## TNPO1 Importin N-terminal domain-containing protein, Felis catus

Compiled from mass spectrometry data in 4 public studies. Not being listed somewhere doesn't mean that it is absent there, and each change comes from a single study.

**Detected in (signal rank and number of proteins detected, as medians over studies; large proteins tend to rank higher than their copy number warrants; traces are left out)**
* renal medulla | #860 of 2400 (1 study)
* renal cortex | #910 of 2600 (1 study)
* oocytes | #1200 of 3200 (1 study)
* blood serum | #1000 of 1600 (1 study)
* connective tissue | #1200 of 1800 (1 study)